# Integration host factor subunit alpha (ihfA), Pseudomonas aeruginosa [Q51472]

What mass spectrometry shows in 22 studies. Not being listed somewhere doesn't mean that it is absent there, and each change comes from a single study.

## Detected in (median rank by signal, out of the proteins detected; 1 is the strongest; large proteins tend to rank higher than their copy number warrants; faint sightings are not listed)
cultured cells (Pseudomonas aeruginosa with Pseudomonas phage WCHPA-P1) — #130 of 3400 (1 study)
cultured cells — #640 of 2700 (17 studies, middle half 520 to 880)
cultured cells (Pseudomonas aeruginosa with Pseudomonas phage phiKZ) — #1300 of 3300 (1 study)
intracellular in epithelial cells (Pseudomonas aeruginosa with Homo sapiens) — #2500 of 4200 (1 study)

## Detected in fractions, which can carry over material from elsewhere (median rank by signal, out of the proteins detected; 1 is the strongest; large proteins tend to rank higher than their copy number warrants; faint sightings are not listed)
cultured cells, polyphosphate granule-enriched pellet — #94 of 720 (1 study)
cultured cells, extracellular vesicles — #180 of 1800 (1 study)
cultured cells, membranes — #260 of 3600 (1 study)

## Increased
hydrogen peroxide (2 h) vs untreated 2 h control, in Pseudomonas aeruginosa clinical isolate LESB58 grown in cation-adjusted Mueller-Hinton broth: 1.7-fold (n=4)

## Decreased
oxaborole-resistant mutant 10 vs wild type, in Pseudomonas aeruginosa cultured in LB medium to early stationary phase: 1.5-fold (n=4)
oxaborole-resistant mutant 11 vs wild type, in Pseudomonas aeruginosa cultured in LB medium to early stationary phase: 1.7-fold (n=4)
nutrient-replete growth vs 48 h nitrogen starvation, in Pseudomonas aeruginosa UCBPP-PA14 cells in MOPS minimal medium: 2-fold (n=4)
3 h vs 1 h of growth, in Pseudomonas aeruginosa PA14 liquid cultures: 1.9-fold (n=4)

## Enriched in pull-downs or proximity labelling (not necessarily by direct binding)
heme probe IW02 vs DMSO, in probe-labelled, biotin-enriched proteins from Pseudomonas aeruginosa PAO1 cells: 2.5-fold (n=4)